# CDC5L Cell division cycle 5 like, Equus caballus [A0A9L0T9L4]

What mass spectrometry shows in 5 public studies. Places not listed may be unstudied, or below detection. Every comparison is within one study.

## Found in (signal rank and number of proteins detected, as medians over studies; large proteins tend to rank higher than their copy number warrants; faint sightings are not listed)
* endometrium | #1000 of 2000 (1 study)
* myofibroblasts | #1400 of 3200 (1 study)
* articular cartilage | #1600 of 3000 (1 study)
* superficial digital flexor tendon | #2100 of 4600 (1 study)
* deep digital flexor tendon | #2400 of 3900 (1 study)
* common digital extensor tendon | #2400 of 3800 (1 study)
* left ventricle | #2600 of 4500 (1 study)
* right atrium | #2700 of 4800 (1 study)
* right ventricle | #2700 of 4600 (1 study)
* left atrium | #2800 of 4500 (1 study)